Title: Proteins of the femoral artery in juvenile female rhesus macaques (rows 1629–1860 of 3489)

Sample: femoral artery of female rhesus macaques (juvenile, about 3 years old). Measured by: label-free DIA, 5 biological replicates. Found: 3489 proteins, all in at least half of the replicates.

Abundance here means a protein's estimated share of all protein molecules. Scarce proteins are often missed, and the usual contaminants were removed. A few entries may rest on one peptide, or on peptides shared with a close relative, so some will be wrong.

EIF3F – Eukaryotic translation initiation factor 3 subunit F [11 ppm]
ENTPD2 – Ectonucleoside triphosphate diphosphohydrolase 2 [10 ppm]
RAB10 – small monomeric GTPase [10 ppm]
A0A1D5RG16 [10 ppm]
MAPRE3 – Microtubule-associated protein RP/EB family member 3 [10 ppm]
CD36 – Platelet glycoprotein 4 [10 ppm]
A0A1D5Q4Q7 [10 ppm]
PSIP1 – PC4 and SFRS1-interacting protein [10 ppm]
PNPT1 – Polyribonucleotide nucleotidyltransferase 1, mitochondrial [10 ppm]
WASF2 – Wiskott-Aldrich syndrome protein family member [10 ppm]
DPP3 – Dipeptidyl peptidase 3 [10 ppm]
TMPO – Thymopoietin [10 ppm]
F6QY71 [10 ppm]
ATP6V1B2 – Vacuolar proton pump subunit B [10 ppm]
A0A1D5QUA3 [10 ppm]
EGK_10563 – 26S proteasome non-ATPase regulatory subunit 8 [10 ppm]
EGK_17809 – Hyaluronan and proteoglycan link protein 3 [10 ppm, found in 3 of 5]
TMEM33 – Transmembrane protein 33 [10 ppm]
A0A1D5R6A7 [10 ppm]
A0A1D5RGM3 [10 ppm]
PSMC5 – 26S proteasome regulatory subunit 8 [10 ppm]
EGK_11721 – LIM domain-containing protein 1 [10 ppm]
ETHE1 – Persulfide dioxygenase ETHE1, mitochondrial [10 ppm]
PITHD1 – PITH domain-containing protein 1 [10 ppm]
COMMD2 – COMM domain containing 2 [10 ppm]
DHX15 – ATP-dependent RNA helicase DHX15 [10 ppm]
MB – Myoglobin [10 ppm]
BOLA1 – BolA-like protein 1 [10 ppm]
F6VSH3 [10 ppm]
A0A1D5QXN2 [10 ppm]
A0A1D5RKZ4 [10 ppm]
AIMP2 – Aminoacyl tRNA synthase complex-interacting multifunctional protein 2 [10 ppm]
RBPMS2 – RNA binding protein, mRNA processing factor 2 [10 ppm]
NUDT5 – ADP-sugar pyrophosphatase [10 ppm]
ERI3 – ERI1 exoribonuclease 3 [10 ppm, found in 4 of 5]
MARS1 – Methionine--tRNA ligase, cytoplasmic [10 ppm]
A0A1D5QUX5 [10 ppm]
A0A1D5QEX4 [10 ppm]
SAMM50 – SAMM50 sorting and assembly machinery component [10 ppm]
NUCB1 – Nucleobindin-1 [10 ppm]
A0A1D5R3L5 [10 ppm]
ANXA3 – Annexin [10 ppm]
F6W8T6 [10 ppm]
ECHDC1 – Ethylmalonyl-CoA decarboxylase [10 ppm]
A0A0H4LJI9 – Immunglobulin light chain variable region [10 ppm]
PMPCA – Mitochondrial-processing peptidase subunit alpha [10 ppm, found in 4 of 5]
SLK – non-specific serine/threonine protein kinase [10 ppm]
NARS1 – Asparagine--tRNA ligase, cytoplasmic [10 ppm]
PECAM1 – Platelet endothelial cell adhesion molecule [10 ppm]
HYOU1 – Hypoxia up-regulated protein 1 [10 ppm]
CD55 – Complement decay-accelerating factor [10 ppm]
AZGP1 – Zinc-alpha-2-glycoprotein [10 ppm]
A0A1D5QY25 [10 ppm]
A0A1D5QEX3 [10 ppm]
SERBP1 – SERPINE1 mRNA binding protein 1 [10 ppm]
OPA1 – Dynamin-like GTPase OPA1, mitochondrial [10 ppm]
TMT1A – Thiol methyltransferase 1A [10 ppm]
OSTF1 – Osteoclast-stimulating factor 1 [10 ppm]
A0A1D5RB69 [10 ppm]
STK10 – non-specific serine/threonine protein kinase [10 ppm]
F6WPP9 [10 ppm, found in 4 of 5]
A0A1D5QED4 [10 ppm]
PALM – Paralemmin-1 [10 ppm]
A0A1D5QB27 [10 ppm]
EGK_14743 – Anaphylatoxin-like domain-containing protein [9.9 ppm]
HCLS1 – Hematopoietic lineage cell-specific protein [9.9 ppm, found in 4 of 5]
B3GLCT – Beta-1,3-glucosyltransferase [9.9 ppm]
ECM1 – Extracellular matrix protein 1 [9.9 ppm]
CSDE1 – Cold shock domain-containing protein E1 [9.9 ppm]
LOC706634 – glutathione transferase [9.9 ppm]
POR – NADPH--cytochrome P450 reductase [9.9 ppm]
ENO2 – phosphopyruvate hydratase [9.9 ppm]
LOC100430319 – PZP alpha-2-macroglobulin like [9.9 ppm]
A0A1D5QGI9 [9.9 ppm]
KLC4 – Kinesin light chain [9.8 ppm]
A0A1D5Q1K6 [9.8 ppm]
YOD1 – Ubiquitin thioesterase OTU [9.8 ppm, found in 4 of 5]
EGK_10308 – procollagen galactosyltransferase [9.8 ppm]
OLFM4 – Olfactomedin 4 [9.8 ppm, found in 4 of 5]
A0A1D5Q088 [9.8 ppm]
RALB – small monomeric GTPase [9.8 ppm]
HSD17B4 – Peroxisomal multifunctional enzyme type 2 [9.8 ppm]
VARS1 – Valine--tRNA ligase [9.8 ppm]
SEC24C – SEC24 homolog C, COPII coat complex component [9.8 ppm]
KHDRBS1 – KH domain-containing, RNA-binding, signal transduction-associated protein 1 [9.8 ppm]
I2CT87 [9.8 ppm]
EGK_18009 – Protein arginine N-methyltransferase 5 [9.7 ppm]
EGK_04526 – PDZ GRASP-type domain-containing protein [9.7 ppm]
H9H4U1 – Ig-like domain-containing protein [9.7 ppm]
F6S3T8 [9.7 ppm, found in 4 of 5]
RAB8B – small monomeric GTPase [9.7 ppm]
EGK_09507 – AFG3-like protein 2 [9.7 ppm]
IARS1 – Isoleucine--tRNA ligase, cytoplasmic [9.7 ppm]
CENPV – Centromere protein V [9.7 ppm]
HSD17B11 – Estradiol 17-beta-dehydrogenase 11 [9.7 ppm]
A0A1D5R6G4 [9.6 ppm]
SAE1 – SUMO-activating enzyme subunit 1 [9.6 ppm]
ADSL – Adenylosuccinate lyase [9.6 ppm]
F6XY31 [9.6 ppm]
COPS8 – COP9 signalosome complex subunit 8 [9.6 ppm]
COTL1 – Coactosin-like protein [9.6 ppm]
DBN1 – Drebrin [9.6 ppm]
SEC22B – Vesicle-trafficking protein SEC22b [9.6 ppm]
SRP14 – Signal recognition particle 14 kDa protein [9.6 ppm]
A0A1D5QQ30 [9.6 ppm]
GIT2 – GIT ArfGAP 2 [9.6 ppm]
S100A9 – Protein S100 [9.6 ppm, found in 4 of 5]
LLGL1 – Lethal(2) giant larvae protein homolog 1 [9.5 ppm, found in 4 of 5]
GM2A – Ganglioside GM2 activator [9.5 ppm]
EGK_17531 – Disintegrin and metalloproteinase domain-containing protein 10 [9.5 ppm]
SF3B3 – Splicing factor 3B subunit 3 [9.5 ppm]
F7H0R2 [9.5 ppm]
GMPPA – Mannose-1-phosphate guanylyltransferase regulatory subunit alpha [9.5 ppm]
F6XVV5 [9.5 ppm]
CPNE6 – Copine-6 [9.5 ppm]
DMWD – non-specific serine/threonine protein kinase [9.5 ppm]
TOMM70 – Mitochondrial import receptor subunit TOM70 [9.5 ppm]
EIF3I – Eukaryotic translation initiation factor 3 subunit I [9.5 ppm]
CRKL – Crk-like protein [9.4 ppm]
A0A1D5QPJ3 [9.4 ppm, found in 4 of 5]
F7HQL2 [9.4 ppm]
TSFM – Elongation factor Ts, mitochondrial [9.4 ppm, found in 4 of 5]
F7GJF0 [9.4 ppm]
GMFG – Glia maturation factor [9.4 ppm, found in 3 of 5]
COL5A3 – Collagen type V alpha 3 chain [9.4 ppm]
SNX6 – Sorting nexin [9.4 ppm]
H9FRU4 [9.4 ppm]
CYB5B – Cytochrome b5 type B [9.4 ppm]
A0A1D5QBE1 [9.4 ppm]
NUDT2 – Bis(5'-nucleosyl)-tetraphosphatase [asymmetrical] [9.4 ppm]
MASP2 – Mannan-binding lectin serine protease 2 [9.4 ppm]
FAM98A – Family with sequence similarity 98 member A [9.4 ppm]
LIN7C – Protein lin-7 homolog [9.4 ppm]
LXN – Latexin [9.4 ppm]
EGK_12517 – Serine/threonine-protein phosphatase CPPED1 [9.3 ppm]
PDE3A – Phosphodiesterase [9.3 ppm]
LSM3 – U6 snRNA-associated Sm-like protein LSm3 [9.3 ppm]
F7GSE6 [9.3 ppm]
TM9SF3 – Transmembrane 9 superfamily member [9.3 ppm]
XPO1 – Exportin-1 [9.3 ppm]
ASAH1 – Acid ceramidase [9.3 ppm]
EGK_07271 – EF-hand domain-containing protein [9.3 ppm]
A0A1D5QQ90 [9.3 ppm]
YARS1 – Tyrosine--tRNA ligase [9.3 ppm]
DIAPH2 – Diaphanous related formin 2 [9.3 ppm]
PRKDC – DNA-dependent protein kinase catalytic subunit [9.3 ppm]
RBM25 – RNA binding motif protein 25 [9.3 ppm]
F7HK90 [9.3 ppm]
A0A1D5Q193 [9.2 ppm]
IMPDH2 – Inosine-5'-monophosphate dehydrogenase [9.2 ppm]
ABCA8 – ATP binding cassette subfamily A member 8 [9.2 ppm]
HOOK3 – Protein Hook homolog 3 [9.2 ppm]
SLC25A1 – Tricarboxylate transport protein, mitochondrial [9.2 ppm]
CASK – Peripheral plasma membrane protein CASK [9.2 ppm]
FBL – Fibrillarin [9.2 ppm]
A0A1D5Q4K9 [9.2 ppm]
NME3 – Nucleoside diphosphate kinase [9.2 ppm]
PTK2 – Focal adhesion kinase 1 [9.1 ppm]
TMX3 – Protein disulfide-isomerase TMX3 [9.1 ppm]
A8CZ27 – Coagulation factor IX [9.1 ppm]
TOM1 – Target of myb1 membrane trafficking protein [9.1 ppm]
A0A1D5R3E6 [9.1 ppm]
ADSS2 – Adenylosuccinate synthetase isozyme 2 [9.1 ppm]
MACROH2A2 – Core histone macro-H2A [9.1 ppm]
ABHD16A – Phosphatidylserine lipase ABHD16A [9.1 ppm]
TWF2 – Twinfilin actin binding protein 2 [9.1 ppm]
UBE2D1 – CDGSH iron-sulfur domain-containing protein 1 [9.1 ppm]
PRPSAP1 – Phosphoribosyl pyrophosphate synthase-associated protein 1 [9.1 ppm]
DYNLT3 – Dynein light chain Tctex-type 3 [9.1 ppm]
PCCA – Propionyl-CoA carboxylase alpha chain, mitochondrial [9.1 ppm]
LTF – Lactotransferrin [9.1 ppm]
PPT1 – Palmitoyl-protein thioesterase 1 [9.1 ppm]
TRIM28 – Transcription intermediary factor 1-beta [9 ppm]
A0A1D5Q7M1 [9 ppm]
EGK_08197 – Myosin heavy chain 1 [9 ppm]
A0A1D5QWM5 [9 ppm]
ADIPOQ – Adiponectin, C1Q and collagen domain containing [9 ppm, found in 3 of 5]
NT5DC3 – 5'-nucleotidase domain containing 3 [9 ppm, found in 4 of 5]
PFDN5 – Prefoldin subunit 5 [9 ppm]
PLOD3 – procollagen-lysine 5-dioxygenase [9 ppm]
CAMK2D – calcium/calmodulin-dependent protein kinase [9 ppm]
HARS1 – Histidine--tRNA ligase, cytoplasmic [9 ppm]
A0A1D5QSQ9 [9 ppm]
PCNA – DNA sliding clamp PCNA [9 ppm]
FN3KRP – protein-ribulosamine 3-kinase [9 ppm]
ARL8B – ADP-ribosylation factor-like protein 8B [9 ppm]
TSC22D1 – TSC22 domain family protein 1 [9 ppm, found in 3 of 5]
IDE – Insulin-degrading enzyme [9 ppm]
COPE – Coatomer subunit epsilon [9 ppm]
A0A1D5Q1D2 [9 ppm]
AP2M1 – AP-2 complex subunit mu [9 ppm]
A0A1D5RB13 [8.9 ppm]
COQ3 – Ubiquinone biosynthesis O-methyltransferase, mitochondrial [8.9 ppm]
A0A1D5REF1 [8.9 ppm]
GMFB – Glia maturation factor [8.9 ppm]
A0A1D5QEF1 [8.9 ppm]
GLRX5 – Glutaredoxin-related protein 5, mitochondrial [8.9 ppm]
F7FXC0 [8.9 ppm]
GALK2 – N-acetylgalactosamine kinase [8.9 ppm]
RTN3 – Reticulon [8.9 ppm]
RHEB – GTP-binding protein Rheb [8.9 ppm]
MAFF – MAF bZIP transcription factor F [8.9 ppm]
RAB22A – RAB22A, member RAS onco family [8.9 ppm]
MAP2 – Microtubule-associated protein [8.9 ppm, found in 4 of 5]
STXBP1 – Syntaxin-binding protein 1 [8.9 ppm]
F7DT48 [8.9 ppm]
PPP3CA – Serine/threonine-protein phosphatase [8.9 ppm]
LOC716161 – Thymidine phosphorylase [8.8 ppm]
EGK_18575 – Eukaryotic translation initiation factor 5 [8.8 ppm]
NUDT21 – Cleavage and polyadenylation specificity factor subunit 5 [8.8 ppm]
ROAD-1 – Oral alpha defensin 1 [8.8 ppm, found in 4 of 5]
CDKN2C – Cyclin-dependent kinase 4 inhibitor C [8.8 ppm]
EGK_05656 – Sulfotransferase [8.8 ppm]
PDCD10 – Programmed cell death 10 [8.8 ppm]
STX16 – Aminopeptidase like 1 [8.8 ppm]
PLXDC2 – Plexin domain containing 2 [8.8 ppm]
HCFC1 – Host cell factor 1 [8.8 ppm]
A0A1D5QYU1 – Selenoprotein P N-terminal domain-containing protein [8.8 ppm]
TMOD3 – Tropomodulin-3 [8.8 ppm]
SH3GLB2 – Endophilin-B2 [8.7 ppm]
MPO – Myeloperoxidase [8.7 ppm]
USO1 – General vesicular transport factor p115 [8.7 ppm]
A0A0H4LFQ9 – Immunglobulin light chain variable region [8.7 ppm, found in 3 of 5]
CYRIB – CYFIP related Rac1 interactor B [8.7 ppm]
SUGT1 – Protein SGT1 homolog [8.7 ppm]
EGK_02846 – Ig-like domain-containing protein [8.7 ppm, found in 4 of 5]
DNPEP – Aspartyl aminopeptidase [8.7 ppm]
SMAP1 – Succinate dehydrogenase complex assembly factor 4 [8.7 ppm, found in 4 of 5]
GSTZ1 – maleylacetoacetate isomerase [8.6 ppm]
LGALSL – Galectin [8.6 ppm]
TST – Sulfurtransferase [8.6 ppm]
FGL2 – Fibroleukin [8.6 ppm]